## Gallus gallus B4GAL-T7 (Beta1,4-galactosyltransferase 7) [Q2HPN7]

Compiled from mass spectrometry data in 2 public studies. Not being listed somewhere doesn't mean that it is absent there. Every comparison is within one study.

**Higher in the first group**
  day 15 vs day 1 of chondrogenic culture — chondrogenic micromass cultures from chicken embryonic limb bud chondroprogenitor cells — 1.9× (n=3)
  day 6 vs day 1 of chondrogenic culture — chondrogenic micromass cultures from chicken embryonic limb bud chondroprogenitor cells — 2.2× (n=3)

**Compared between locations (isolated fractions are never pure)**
  migrasomes (collagen) vs cell body — Gallus gallus embryo cells — 2.5× higher (n=3)